## Protein content of human SU.86.86 pancreatic cancer cells (1 to 494 of 7911)

SU.86.86 is an adherent human pancreatic cancer cell line. Whole-cell lysates were digested, separated into fractions and measured by label-free mass spectrometry, as one of four lines chosen to jointly express most proteins relevant to drug safety screening.

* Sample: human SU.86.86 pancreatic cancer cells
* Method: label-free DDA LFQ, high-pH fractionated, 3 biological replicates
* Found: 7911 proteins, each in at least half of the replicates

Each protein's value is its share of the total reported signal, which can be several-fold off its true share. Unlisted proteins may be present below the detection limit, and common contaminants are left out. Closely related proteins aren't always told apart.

Plectin (PLEC): 3.4%; Actin, cytoplasmic 2 (ACTG1): 2.3%; Neuroblast differentiation-associated protein AHNAK (AHNAK): 2%; Keratin, type I cytoskeletal 18 (KRT18): 1.3%; 60 kDa heat shock protein, mitochondrial (HSPD1): 1.2%; Annexin A2 (ANXA2/ANXA2P2): 1%; Histone H4 (H4C1): 0.99%; Keratin, type I cytoskeletal 19 (KRT19): 0.93%; Heterogeneous nuclear ribonucleoproteins A2/B1 (HNRNPA2B1): 0.88%; Protein disulfide-isomerase A3 (PDIA3): 0.71%; Histone H3.3 (H3-3A): 0.69%; Prelamin-A/C (LMNA): 0.6%; Pyruvate kinase PKM (PKM): 0.6%; Filamin-B (FLNB): 0.56%; Heat shock protein HSP 90-beta (HSP90AB1): 0.52%; Myosin-9 (MYH9): 0.51%; Nucleolin (NCL): 0.51%; Heterogeneous nuclear ribonucleoprotein A1 (HNRNPA1/HNRNPA1L2): 0.49%; Endoplasmin (HSP90B1): 0.49%; Endoplasmic reticulum chaperone BiP (HSPA5): 0.48%; Vimentin (VIM): 0.46%; Histone H2A type 2-A (H2AC18/H2AC14/H2AC12/…): 0.44%; Protein disulfide-isomerase (P4HB): 0.44%; Malate dehydrogenase, mitochondrial (MDH2): 0.44%.
Elongation factor 1-alpha 1 (EEF1A1): 0.44%; DNA-dependent protein kinase catalytic subunit (PRKDC): 0.43%; Histone H1.2 (H1-2): 0.37%; Alpha-enolase (ENO1): 0.36%; Spectrin alpha chain, non-erythrocytic 1 (SPTAN1): 0.35%; Heat shock cognate 71 kDa protein (HSPA8): 0.35%; Filamin-A (FLNA): 0.34%; Spectrin beta chain, non-erythrocytic 1 (SPTBN1): 0.34%; Heterogeneous nuclear ribonucleoprotein Q (SYNCRIP): 0.32%; Protein disulfide-isomerase A4 (PDIA4): 0.32%; Clathrin heavy chain 1 (CLTC): 0.31%; Stress-70 protein, mitochondrial (HSPA9): 0.31%; Protein disulfide-isomerase A6 (PDIA6): 0.3%; Serpin H1 (SERPINH1): 0.28%; Alpha-actinin-4 (ACTN4): 0.28%; Heterogeneous nuclear ribonucleoprotein K (HNRNPK): 0.27%; Lamin-B1 (LMNB1): 0.27%; Leucine-rich PPR motif-containing protein, mitochondrial (LRPPRC): 0.26%; 10 kDa heat shock protein, mitochondrial (HSPE1): 0.26%; Dolichyl-diphosphooligosaccharide--protein glycosyltransferase subunit 1 (RPN1): 0.26%; Heterogeneous nuclear ribonucleoprotein A3 (HNRNPA3): 0.26%; Heterogeneous nuclear ribonucleoprotein D0 (HNRNPD): 0.25%; X-ray repair cross-complementing protein 6 (XRCC6): 0.25%; Anterior gradient protein 2 homolog (AGR2): 0.24%.
Sarcoplasmic/endoplasmic reticulum calcium ATPase 2 (ATP2A2): 0.23%; Hypoxia up-regulated protein 1 (HYOU1): 0.23%; Calnexin (CANX): 0.23%; Dolichyl-diphosphooligosaccharide--protein glycosyltransferase subunit 2 (RPN2): 0.21%; Elongation factor Tu, mitochondrial (TUFM): 0.21%; Nucleophosmin (NPM1): 0.21%; Heat shock protein HSP 90-alpha (HSP90AA1): 0.21%; 5'-nucleotidase (NT5E): 0.21%; Peptidyl-prolyl cis-trans isomerase B (PPIB): 0.2%; ATP synthase F(1) complex subunit beta, mitochondrial (ATP5F1B): 0.2%; Myoferlin (MYOF): 0.2%; ATP-dependent RNA helicase A (DHX9): 0.2%; Cytoplasmic dynein 1 heavy chain 1 (DYNC1H1): 0.2%; Non-selective voltage-gated ion channel VDAC1 (VDAC1): 0.19%; Leucine-rich repeat-containing protein 59 (LRRC59): 0.19%; Cytoskeleton-associated protein 4 (CKAP4): 0.19%; Amino acid transporter heavy chain SLC3A2 (SLC3A2): 0.19%; Ezrin (EZR): 0.19%; Transitional endoplasmic reticulum ATPase (VCP): 0.18%; Small ribosomal subunit protein uS2 (RPSA): 0.18%; Prohibitin 1 (PHB1): 0.18%; Small ribosomal subunit protein uS3 (RPS3): 0.18%; Histone H1.5 (H1-5): 0.18%; Neutral alpha-glucosidase AB (GANAB): 0.17%.
Splicing factor, proline- and glutamine-rich (SFPQ): 0.17%; Beta-actin-like protein 2 (ACTBL2): 0.17%; ATP synthase F(1) complex subunit alpha, mitochondrial (ATP5F1A): 0.17%; Cofilin-1 (CFL1): 0.17%; Ras-related protein Rab-1B (RAB1B): 0.17%; Staphylococcal nuclease domain-containing protein 1 (SND1): 0.17%; Prohibitin-2 (PHB2): 0.17%; Transferrin receptor protein 1 (TFRC): 0.17%; Large ribosomal subunit protein uL1 (RPL10A): 0.16%; Eukaryotic initiation factor 4A-I (EIF4A1): 0.16%; Large ribosomal subunit protein eL18 (RPL18): 0.16%; HLA class I histocompatibility antigen, B alpha chain (HLA-B): 0.16%; Small ribosomal subunit protein uS17 (RPS11): 0.16%; Spliceosome RNA helicase DDX39B (DDX39B): 0.16%; Large ribosomal subunit protein uL4 (RPL4): 0.15%; 14-3-3 protein zeta/delta (YWHAZ): 0.15%; T-complex protein 1 subunit beta (CCT2): 0.15%; Heterogeneous nuclear ribonucleoprotein U (HNRNPU): 0.15%; L-lactate dehydrogenase B chain (LDHB): 0.15%; Small ribosomal subunit protein RACK1 (RACK1): 0.15%; Tubulin beta-4B chain (TUBB4B): 0.15%; Integrin alpha-2 (ITGA2): 0.15%; X-ray repair cross-complementing protein 5 (XRCC5): 0.15%; Elongation factor 1-gamma (EEF1G): 0.15%.
Sodium/potassium-transporting ATPase subunit alpha-1 (ATP1A1): 0.15%; Nucleolar RNA helicase 2 (DDX21): 0.15%; Ras GTPase-activating-like protein IQGAP1 (IQGAP1): 0.15%; Probable ATP-dependent RNA helicase DDX5 (DDX5): 0.15%; Annexin A1 (ANXA1): 0.14%; Elongation factor 1-delta (EEF1D): 0.14%; L-lactate dehydrogenase A chain (LDHA): 0.14%; Nuclear mitotic apparatus protein 1 (NUMA1): 0.14%; Matrin-3 (MATR3): 0.14%; Heat shock 70 kDa protein 1B (HSPA1B/HSPA1A): 0.14%; U5 small nuclear ribonucleoprotein 200 kDa helicase (SNRNP200): 0.14%; Splicing factor 3B subunit 1 (SF3B1): 0.13%; Fatty acid synthase (FASN): 0.13%; Small ribosomal subunit protein uS4 (RPS9): 0.13%; Aspartyl/asparaginyl beta-hydroxylase (ASPH): 0.13%; Catenin alpha-1 (CTNNA1): 0.13%; Calreticulin (CALR): 0.13%; Epiplakin (EPPK1): 0.13%; Polyadenylate-binding protein 1 (PABPC1): 0.13%; Transketolase (TKT): 0.13%; Pre-mRNA-processing-splicing factor 8 (PRPF8): 0.13%; Heterogeneous nuclear ribonucleoprotein H (HNRNPH1): 0.13%; T-complex protein 1 subunit epsilon (CCT5): 0.13%; Heat shock protein 75 kDa, mitochondrial (TRAP1): 0.13%.
Alpha-actinin-1 (ACTN1): 0.12%; Kinectin (KTN1): 0.12%; Interleukin enhancer-binding factor 3 (ILF3): 0.12%; Small ribosomal subunit protein uS9 (RPS16): 0.12%; Periplakin (PPL): 0.12%; Large ribosomal subunit protein eL6 (RPL6): 0.12%; Elongation factor 2 (EEF2): 0.12%; T-complex protein 1 subunit gamma (CCT3): 0.12%; Peroxiredoxin-1 (PRDX1): 0.12%; Trifunctional enzyme subunit alpha, mitochondrial (HADHA): 0.12%; Annexin A6 (ANXA6): 0.12%; Stress-induced-phosphoprotein 1 (STIP1): 0.12%; Small ribosomal subunit protein uS15 (RPS13): 0.12%; 2-oxoglutarate dehydrogenase complex component E1 (OGDH): 0.11%; 116 kDa U5 small nuclear ribonucleoprotein component (EFTUD2): 0.11%; Non-selective voltage-gated ion channel VDAC2 (VDAC2): 0.11%; Peptidyl-prolyl cis-trans isomerase A (PPIA): 0.11%; Exportin-2 (CSE1L): 0.11%; Poly [ADP-ribose] polymerase 1 (PARP1): 0.11%; Calumenin (CALU): 0.11%; Tropomyosin alpha-4 chain (TPM4): 0.11%; Large ribosomal subunit protein P2 (RPLP2): 0.11%; Heterogeneous nuclear ribonucleoprotein M (HNRNPM): 0.11%; Plastin-2 (LCP1): 0.11%.
Inverted formin-2 (INF2): 0.11%; Nucleoprotein TPR (TPR): 0.11%; ADP/ATP translocase 3 (SLC25A6): 0.11%; Proliferation marker protein Ki-67 (MKI67): 0.11%; Large ribosomal subunit protein eL13 (RPL13): 0.11%; Annexin A5 (ANXA5): 0.1%; Golgin subfamily B member 1 (GOLGB1): 0.1%; A-kinase anchor protein 12 (AKAP12): 0.1%; Large ribosomal subunit protein uL10 (RPLP0/RPLP0P6): 0.1%; Glyceraldehyde-3-phosphate dehydrogenase (GAPDH): 0.1%; Unconventional myosin-Ic (MYO1C): 0.1%; Heterogeneous nuclear ribonucleoprotein L (HNRNPL): 0.1%; AP-2 complex subunit beta (AP2B1): 0.1%; Small ribosomal subunit protein eS4, X isoform (RPS4X): 0.1%; Complement component 1 Q subcomponent-binding protein, mitochondrial (C1QBP): 0.1%; Cathepsin D (CTSD): 0.099%; ATP-dependent RNA helicase DDX1 (DDX1): 0.097%; Glycerol-3-phosphate dehydrogenase, mitochondrial (GPD2): 0.096%; Large ribosomal subunit protein eL27 (RPL27): 0.096%; T-complex protein 1 subunit theta (CCT8): 0.095%; Sulfide:quinone oxidoreductase, mitochondrial (SQOR): 0.095%; T-complex protein 1 subunit zeta (CCT6A): 0.095%; Lamina-associated polypeptide 2, isoform alpha (TMPO): 0.095%; Very long-chain specific acyl-CoA dehydrogenase, mitochondrial (ACADVL): 0.094%.
DNA replication licensing factor MCM7 (MCM7): 0.093%; 14-3-3 protein epsilon (YWHAE): 0.092%; ERO1-like protein alpha (ERO1A): 0.091%; Small ribosomal subunit protein uS10 (RPS20): 0.091%; Glucosidase 2 subunit beta (PRKCSH): 0.091%; Fructose-bisphosphate aldolase A (ALDOA): 0.09%; Transcription intermediary factor 1-beta (TRIM28): 0.09%; Ribosomal L1 domain-containing protein 1 (RSL1D1): 0.09%; ATP-dependent RNA helicase DHX15 (DHX15): 0.09%; Microtubule-actin cross-linking factor 1, isoforms 1/2/3/4/5 (MACF1): 0.089%; Integrin beta-1 (ITGB1): 0.089%; T-complex protein 1 subunit delta (CCT4): 0.089%; Neutrophil gelatinase-associated lipocalin (LCN2): 0.089%; Tubulin beta chain (TUBB): 0.089%; Heterogeneous nuclear ribonucleoprotein F (HNRNPF): 0.087%; Triosephosphate isomerase (TPI1): 0.087%; Protein AHNAK2 (AHNAK2): 0.087%; Ras-related protein Rab-7a (RAB7A): 0.086%; Large ribosomal subunit protein uL5 (RPL11): 0.085%; Heat shock 70 kDa protein 6 (HSPA6): 0.084%; Small ribosomal subunit protein eS28 (RPS28): 0.084%; Eukaryotic translation initiation factor 3 subunit A (EIF3A): 0.084%; Interleukin enhancer-binding factor 2 (ILF2): 0.084%; Reticulon-4 (RTN4): 0.084%.
Ephrin type-A receptor 2 (EPHA2): 0.083%; rRNA 2'-O-methyltransferase fibrillarin (FBL): 0.083%; Aspartate aminotransferase, mitochondrial (GOT2): 0.083%; Large ribosomal subunit protein uL3 (RPL3): 0.082%; Trifunctional enzyme subunit beta, mitochondrial (HADHB): 0.082%; Serine hydroxymethyltransferase, mitochondrial (SHMT2): 0.081%; DNA topoisomerase 1 (TOP1): 0.081%; MICOS complex subunit MIC60 (IMMT): 0.081%; Small ribosomal subunit protein eS1 (RPS3A): 0.081%; Tropomyosin alpha-3 chain (TPM3): 0.08%; UDP-glucose 6-dehydrogenase (UGDH): 0.08%; Large ribosomal subunit protein eL38 (RPL38): 0.079%; DNA damage-binding protein 1 (DDB1): 0.079%; Delta(3,5)-Delta(2,4)-dienoyl-CoA isomerase, mitochondrial (ECH1): 0.078%; Ubiquitin-like modifier-activating enzyme 1 (UBA1): 0.077%; Splicing factor 3B subunit 2 (SF3B2): 0.077%; Pre-mRNA-processing factor 19 (PRPF19): 0.076%; Coatomer subunit alpha (COPA): 0.076%; Heterogeneous nuclear ribonucleoproteins C1/C2 (HNRNPC): 0.075%; Small ribosomal subunit protein eS25 (RPS25): 0.074%; Tubulin beta-8 chain (TUBB8/TUBB8B): 0.074%; Nucleolar protein 56 (NOP56): 0.074%; Catechol O-methyltransferase (COMT): 0.074%; Eukaryotic initiation factor 4A-III (EIF4A3): 0.074%.
Eukaryotic translation initiation factor 2 subunit 3 (EIF2S3): 0.074%; Proliferation-associated protein 2G4 (PA2G4): 0.074%; NADH-cytochrome b5 reductase 3 (CYB5R3): 0.073%; Junction plakoglobin (JUP): 0.073%; Small ribosomal subunit protein eS7 (RPS7): 0.073%; WD repeat-containing protein 1 (WDR1): 0.073%; Guanine nucleotide-binding protein G(I)/G(S)/G(T) subunit beta-1 (GNB1): 0.073%; Nucleolar protein 58 (NOP58): 0.072%; Non-POU domain-containing octamer-binding protein (NONO): 0.072%; DNA replication licensing factor MCM5 (MCM5): 0.072%; Small ribosomal subunit protein uS5 (RPS2): 0.072%; Eukaryotic translation initiation factor 4 gamma 1 (EIF4G1): 0.071%; Myb-binding protein 1A (MYBBP1A): 0.071%; RNA-splicing ligase RtcB homolog (RTCB): 0.071%; UDP-glucose:glycoprotein glucosyltransferase 1 (UGGT1): 0.07%; Eukaryotic translation initiation factor 5A-1 (EIF5A/EIF5AL1): 0.07%; Myosin-14 (MYH14): 0.07%; Small ribosomal subunit protein uS11 (RPS14): 0.07%; Galectin-3-binding protein (LGALS3BP): 0.07%; 26S proteasome regulatory subunit 6B (PSMC4): 0.07%; Protein SET (SET/SETSIP): 0.069%; DNA replication licensing factor MCM3 (MCM3): 0.069%; Thioredoxin reductase 1, cytoplasmic (TXNRD1): 0.069%; 26S proteasome non-ATPase regulatory subunit 2 (PSMD2): 0.069%.
Ribosome-binding protein 1 (RRBP1): 0.069%; Polypyrimidine tract-binding protein 1 (PTBP1): 0.068%; RNA-binding protein FUS (FUS): 0.068%; Polyadenylate-binding protein 2 (PABPN1): 0.068%; Ornithine aminotransferase, mitochondrial (OAT): 0.068%; Serine--tRNA ligase, mitochondrial (SARS2): 0.068%; Transcription elongation factor SPT5 (SUPT5H): 0.068%; Tight junction protein 1 (TJP1): 0.068%; Integrin beta-4 (ITGB4): 0.067%; T-complex protein 1 subunit eta (CCT7): 0.067%; Histone H2A.V (H2AZ2/H2AZ1): 0.067%; Lupus La protein (SSB): 0.066%; Small ribosomal subunit protein eS8 (RPS8): 0.066%; Serine/arginine repetitive matrix protein 2 (SRRM2): 0.066%; Very-long-chain 3-oxoacyl-CoA reductase (HSD17B12): 0.066%; Neutral cholesterol ester hydrolase 1 (NCEH1): 0.066%; Lamin-B2 (LMNB2): 0.066%; N-acylneuraminate cytidylyltransferase (CMAS): 0.066%; Alkyldihydroxyacetonephosphate synthase, peroxisomal (AGPS): 0.066%; Extended synaptotagmin-1 (ESYT1): 0.065%; Scaffold attachment factor B2 (SAFB2): 0.065%; Reticulocalbin-1 (RCN1): 0.065%; Transaldolase (TALDO1): 0.064%; Importin subunit beta-1 (KPNB1): 0.064%.
Desmoplakin (DSP): 0.064%; Protein arginine N-methyltransferase 1 (PRMT1): 0.064%; Fatty acid CoA ligase Acsl3 (ACSL3): 0.064%; Ubiquitin-ribosomal protein eS31 fusion protein (RPS27A): 0.063%; Far upstream element-binding protein 1 (FUBP1): 0.063%; Serine/arginine-rich splicing factor 3 (SRSF3): 0.063%; Unconventional myosin-Ib (MYO1B): 0.063%; Citrate synthase, mitochondrial (CS): 0.063%; Large ribosomal subunit protein uL18 (RPL5): 0.063%; SERPINE1 mRNA-binding protein 1 (SERBP1): 0.063%; Probable ATP-dependent RNA helicase DDX17 (DDX17): 0.063%; Chromobox protein homolog 3 (CBX3): 0.063%; Dolichyl-diphosphooligosaccharide--protein glycosyltransferase 48 kDa subunit (DDOST): 0.063%; Serine/threonine-protein phosphatase PP1-alpha catalytic subunit (PPP1CA): 0.063%; Splicing factor 3B subunit 3 (SF3B3): 0.063%; Adenylyl cyclase-associated protein 1 (CAP1): 0.063%; DNA replication licensing factor MCM6 (MCM6): 0.062%; Small ribosomal subunit protein eS17 (RPS17): 0.062%; Splicing factor 3A subunit 1 (SF3A1): 0.062%; Hexokinase-1 (HK1): 0.062%; Mannosyl-oligosaccharide glucosidase (MOGS): 0.062%; Large ribosomal subunit protein uL11 (RPL12): 0.062%; H/ACA ribonucleoprotein complex subunit DKC1 (DKC1): 0.062%; GMP synthase [glutamine-hydrolyzing] (GMPS): 0.062%.
T-complex protein 1 subunit alpha (TCP1): 0.062%; Cullin-associated NEDD8-dissociated protein 1 (CAND1): 0.062%; Cell cycle and apoptosis regulator protein 2 (CCAR2): 0.061%; DNA replication licensing factor MCM2 (MCM2): 0.061%; Translocation protein SEC63 homolog (SEC63): 0.061%; RuvB-like 2 (RUVBL2): 0.061%; Guanine nucleotide-binding protein G(I)/G(S)/G(T) subunit beta-2 (GNB2): 0.061%; Large ribosomal subunit protein uL2 (RPL8): 0.061%; Hepatoma-derived growth factor (HDGF): 0.061%; Vigilin (HDLBP): 0.06%; Epidermal growth factor receptor (EGFR): 0.06%; Retinaldehyde dehydrogenase 3 (ALDH1A3): 0.06%; Small ribosomal subunit protein eS19 (RPS19): 0.06%; Poly(U)-binding-splicing factor PUF60 (PUF60): 0.059%; Serine/arginine-rich splicing factor 1 (SRSF1): 0.059%; Proliferating cell nuclear antigen (PCNA): 0.059%; DNA replication licensing factor MCM4 (MCM4): 0.059%; Dynamin-like GTPase OPA1, mitochondrial (OPA1): 0.059%; SWI/SNF-related matrix-associated actin-dependent regulator of chromatin subfamily A member 5 (SMARCA5): 0.059%; FACT complex subunit SPT16 (SUPT16H): 0.059%; Nuclear autoantigenic sperm protein (NASP): 0.059%; Coatomer subunit beta (COPB1): 0.058%; E3 SUMO-protein ligase RanBP2 (RANBP2): 0.057%; Catenin delta-1 (CTNND1): 0.057%.
DNA repair nuclease/redox regulator APEX1 (APEX1): 0.057%; Stomatin-like protein 2, mitochondrial (STOML2): 0.057%; Heterogeneous nuclear ribonucleoprotein A0 (HNRNPA0): 0.057%; ATP-dependent RNA helicase DDX18 (DDX18): 0.057%; RNA-binding motif protein, X chromosome (RBMX): 0.056%; 26S proteasome regulatory subunit 7 (PSMC2): 0.056%; Bifunctional glutamate/proline--tRNA ligase (EPRS1): 0.056%; Bifunctional purine biosynthesis protein ATIC (ATIC): 0.056%; Aspartate--tRNA ligase, cytoplasmic (DARS1): 0.056%; Coatomer subunit gamma-1 (COPG1): 0.056%; Protein LYRIC (MTDH): 0.055%; Plakophilin-3 (PKP3): 0.055%; RNA-binding protein Raly (RALY): 0.055%; Cytochrome b-c1 complex subunit 1, mitochondrial (UQCRC1): 0.055%; Aconitate hydratase, mitochondrial (ACO2): 0.055%; Small ribosomal subunit protein eS6 (RPS6): 0.055%; Small ribosomal subunit protein uS13 (RPS18): 0.055%; Arginine--tRNA ligase, cytoplasmic (RARS1): 0.055%; DNA topoisomerase 2-alpha (TOP2A): 0.055%; Nestin (NES): 0.055%; Heat shock protein 105 kDa (HSPH1): 0.055%; Monofunctional C1-tetrahydrofolate synthase, mitochondrial (MTHFD1L): 0.054%; 26S proteasome non-ATPase regulatory subunit 11 (PSMD11): 0.054%; Insulin-like growth factor 2 mRNA-binding protein 3 (IGF2BP3): 0.054%.
Dihydrolipoyllysine-residue succinyltransferase component of 2-oxoglutarate dehydrogenase complex, mitochondrial (DLST): 0.054%; Envoplakin (EVPL): 0.054%; Microsomal glutathione S-transferase 1 (MGST1): 0.054%; Superoxide dismutase [Mn], mitochondrial (SOD2): 0.054%; Integrin alpha-6 (ITGA6): 0.054%; Regulator of chromosome condensation (RCC1): 0.054%; CD44 antigen (CD44): 0.054%; Inositol 1,4,5-trisphosphate-gated calcium channel ITPR3 (ITPR3): 0.054%; Eukaryotic translation initiation factor 5B (EIF5B): 0.054%; High mobility group protein HMG-I/HMG-Y (HMGA1): 0.054%; Rho GDP-dissociation inhibitor 2 (ARHGDIB): 0.054%; Proteasome subunit alpha type-7 (PSMA7): 0.053%; FACT complex subunit SSRP1 (SSRP1): 0.053%; Stalled ribosome sensor GCN1 (GCN1): 0.053%; RuvB-like 1 (RUVBL1): 0.053%; Peptidyl-prolyl cis-trans isomerase FKBP4 (FKBP4): 0.052%; RNA-binding protein FXR1 (FXR1): 0.052%; ATP-dependent RNA helicase DDX42 (DDX42): 0.052%; Glutaminase kidney isoform, mitochondrial (GLS): 0.052%; Large ribosomal subunit protein eL30 (RPL30): 0.052%; Cytochrome c (CYCS): 0.052%; Heat shock 70 kDa protein 4 (HSPA4): 0.052%; Far upstream element-binding protein 2 (KHSRP): 0.051%; High mobility group protein B1 (HMGB1/HMGB1P1): 0.051%.
NADH-ubiquinone oxidoreductase 75 kDa subunit, mitochondrial (NDUFS1): 0.051%; Midasin (MDN1): 0.051%; Mitochondrial carrier homolog 2 (MTCH2): 0.051%; Tumor protein D54 (TPD52L2): 0.051%; ADP/ATP translocase 2 (SLC25A5): 0.051%; Chromodomain-helicase-DNA-binding protein 4 (CHD4): 0.05%; Elongation factor G, mitochondrial (GFM1): 0.05%; SUMO-activating enzyme subunit 2 (UBA2): 0.05%; Succinate dehydrogenase [ubiquinone] flavoprotein subunit, mitochondrial (SDHA): 0.05%; Mitochondrial import receptor subunit TOM70 (TOMM70): 0.05%; RNA cytidine acetyltransferase (NAT10): 0.05%; 26S proteasome regulatory subunit 4 (PSMC1): 0.05%; BOS complex subunit NOMO2 (NOMO2/NOMO3): 0.049%; Glutamate dehydrogenase 1, mitochondrial (GLUD1): 0.049%; Afadin (AFDN): 0.049%; Beta/gamma crystallin domain-containing protein 1 (CRYBG1): 0.049%; Core histone macro-H2A.1 (MACROH2A1): 0.049%; ELAV-like protein 1 (ELAVL1): 0.049%; Phosphoglycerate kinase 1 (PGK1): 0.049%; Cation-independent mannose-6-phosphate receptor (IGF2R): 0.049%; Bromodomain adjacent to zinc finger domain protein 1A (BAZ1A): 0.049%; Isocitrate dehydrogenase [NADP], mitochondrial (IDH2): 0.049%; 28S rRNA (cytosine(4447)-C(5))-methyltransferase (NOP2): 0.049%; General transcription factor II-I (GTF2I): 0.048%.
Heterogeneous nuclear ribonucleoprotein R (HNRNPR): 0.048%; Thrombospondin-1 (THBS1): 0.048%; 26S proteasome non-ATPase regulatory subunit 1 (PSMD1): 0.047%; Peroxisomal multifunctional enzyme type 2 (HSD17B4): 0.047%; Probable ATP-dependent RNA helicase DDX46 (DDX46): 0.047%; Cytochrome c1, heme protein, mitochondrial (CYC1): 0.047%; Ras-related protein Rab-11B (RAB11B): 0.047%; Single-stranded DNA-binding protein, mitochondrial (SSBP1): 0.047%; Sequestosome-1 (SQSTM1): 0.047%; RNA-binding protein 14 (RBM14): 0.046%; Large ribosomal subunit protein uL22 (RPL17): 0.046%; Importin-5 (IPO5): 0.046%; Heterogeneous nuclear ribonucleoprotein U-like protein 2 (HNRNPUL2): 0.046%; GrpE protein homolog 1, mitochondrial (GRPEL1): 0.046%; Eukaryotic translation initiation factor 3 subunit B (EIF3B): 0.046%; Large ribosomal subunit protein uL13 (RPL13A): 0.046%; Phenylalanine--tRNA ligase beta subunit (FARSB): 0.046%; Eukaryotic translation initiation factor 3 subunit L (EIF3L): 0.046%; Small ribosomal subunit protein eS26 (RPS26/RPS26P11): 0.046%; GTP-binding nuclear protein Ran (RAN): 0.045%; Large ribosomal subunit protein eL14 (RPL14): 0.045%; Large ribosomal subunit protein uL16 (RPL10): 0.045%; Electrogenic aspartate/glutamate antiporter SLC25A13, mitochondrial (SLC25A13): 0.045%; Annexin A3 (ANXA3): 0.045%.
Myosin regulatory light chain 12A (MYL12A/MYL12B): 0.045%; Nucleoside diphosphate kinase A (NME1): 0.045%; Ras-related protein Rab-6A (RAB6A): 0.045%; Solute carrier family 25 member 3 (SLC25A3): 0.045%; Talin-1 (TLN1): 0.045%; Proteasome subunit alpha type-6 (PSMA6): 0.045%; C-1-tetrahydrofolate synthase, cytoplasmic (MTHFD1): 0.044%; Collagen alpha-1(VI) chain (COL6A1): 0.044%; Poly(rC)-binding protein 1 (PCBP1): 0.044%; Flavin reductase (NADPH) (BLVRB): 0.044%; DNA repair protein RAD50 (RAD50): 0.044%; THO complex subunit 4 (ALYREF): 0.044%; Structural maintenance of chromosomes protein 1A (SMC1A): 0.044%; Telomere-associated protein RIF1 (RIF1): 0.044%; Rab GDP dissociation inhibitor beta (GDI2): 0.044%; Protein scribble homolog (SCRIB): 0.044%; Y-box-binding protein 1 (YBX1): 0.044%; ATP-dependent RNA helicase DDX3X (DDX3X): 0.044%; Src substrate cortactin (CTTN): 0.044%; Apoptosis inhibitor 5 (API5): 0.044%; Caprin-1 (CAPRIN1): 0.044%; Acetyl-CoA acetyltransferase, mitochondrial (ACAT1): 0.044%; Electron transfer flavoprotein subunit alpha, mitochondrial (ETFA): 0.044%; Septin-9 (SEPTIN9): 0.043%.
Small ribosomal subunit protein eS10 (RPS10/RPS10P5): 0.043%; Heterogeneous nuclear ribonucleoprotein A/B (HNRNPAB): 0.043%; Caveolin-1 (CAV1): 0.043%; Guanine nucleotide-binding protein G(s) subunit alpha isoforms short (GNAS): 0.043%; HEAT repeat-containing protein 1 (HEATR1): 0.043%; Eukaryotic translation initiation factor 2 subunit 1 (EIF2S1): 0.043%; Heterogeneous nuclear ribonucleoprotein U-like protein 1 (HNRNPUL1): 0.043%; Sodium/potassium-transporting ATPase subunit beta-1 (ATP1B1): 0.043%; Splicing factor 3A subunit 3 (SF3A3): 0.043%; Peroxiredoxin-4 (PRDX4): 0.042%; Major vault protein (MVP): 0.042%; 26S proteasome non-ATPase regulatory subunit 3 (PSMD3): 0.042%; Structural maintenance of chromosomes flexible hinge domain-containing protein 1 (SMCHD1): 0.042%; Elongation factor 1-beta (EEF1B2): 0.042%; Lysine--tRNA ligase (KARS1): 0.042%; Thyroid receptor-interacting protein 11 (TRIP11): 0.042%; Myosin-10 (MYH10): 0.042%; Polyribonucleotide nucleotidyltransferase 1, mitochondrial (PNPT1): 0.042%; Transcription factor BTF3 (BTF3): 0.042%; Heme oxygenase 2 (HMOX2): 0.042%; Proteasome subunit alpha type-5 (PSMA5): 0.041%; Protein-glutamine gamma-glutamyltransferase 2 (TGM2): 0.041%; Retinoic acid-induced protein 3 (GPRC5A): 0.041%; Guanine nucleotide-binding protein G(i) subunit alpha-2 (GNAI2): 0.041%.
Large ribosomal subunit protein eL8 (RPL7A): 0.041%; Histone-binding protein RBBP4 (RBBP4): 0.041%; Protein RRP5 homolog (PDCD11): 0.041%; Supervillin (SVIL): 0.041%; Profilin-1 (PFN1): 0.041%; Early endosome antigen 1 (EEA1): 0.041%; Insulin-like growth factor 2 mRNA-binding protein 2 (IGF2BP2): 0.041%; GTP-binding protein 4 (GTPBP4): 0.04%; ATPase family AAA domain-containing protein 3A (ATAD3A): 0.04%; Large ribosomal subunit protein uL15 (RPL27A): 0.04%; Hexokinase-2 (HK2): 0.04%; Calpain-1 catalytic subunit (CAPN1): 0.04%; DnaJ homolog subfamily B member 11 (DNAJB11): 0.04%; Large ribosomal subunit protein eL24 (RPL24): 0.04%; Large ribosomal subunit protein eL36 (RPL36): 0.04%; Glucose-6-phosphate 1-dehydrogenase (G6PD): 0.04%; Poly(rC)-binding protein 2 (PCBP2): 0.04%; Transmembrane emp24 domain-containing protein 9 (TMED9): 0.04%; Cytochrome b-c1 complex subunit Rieske, mitochondrial (UQCRFS1/UQCRFS1P1): 0.04%; Ras GTPase-activating protein-binding protein 1 (G3BP1): 0.04%; Dihydrolipoyllysine-residue acetyltransferase component of pyruvate dehydrogenase complex, mitochondrial (DLAT): 0.039%; ATP-dependent DNA helicase Q1 (RECQL): 0.039%; Dystonin (DST): 0.039%; Ras-related protein Rab-10 (RAB10): 0.039%.
Large ribosomal subunit protein eL15 (RPL15): 0.039%; Transmembrane emp24 domain-containing protein 10 (TMED10): 0.039%; Catenin beta-1 (CTNNB1): 0.039%; Vesicle-associated membrane protein-associated protein B/C (VAPB): 0.039%; Serine-threonine kinase receptor-associated protein (STRAP): 0.039%; Endoplasmic reticulum resident protein 44 (ERP44): 0.039%; Dihydrolipoyl dehydrogenase, mitochondrial (DLD): 0.039%; 26S proteasome regulatory subunit 6A (PSMC3): 0.039%; Epidermal growth factor receptor kinase substrate 8 (EPS8): 0.039%; Mucin-5AC (MUC5AC): 0.039%; Calpain-2 catalytic subunit (CAPN2): 0.038%; Flap endonuclease 1 (FEN1): 0.038%; 26S proteasome regulatory subunit 8 (PSMC5): 0.038%; Eukaryotic translation initiation factor 2 subunit 2 (EIF2S2): 0.038%.

Plectin, AHNAK and the simple-epithelium keratins 18 and 19 are among the most abundant proteins, as expected for a ductal-type carcinoma. The secretory-pathway protein AGR2, typical of mucus-producing pancreatic and gastrointestinal epithelia, also ranks high, as do several ER protein disulfide isomerases.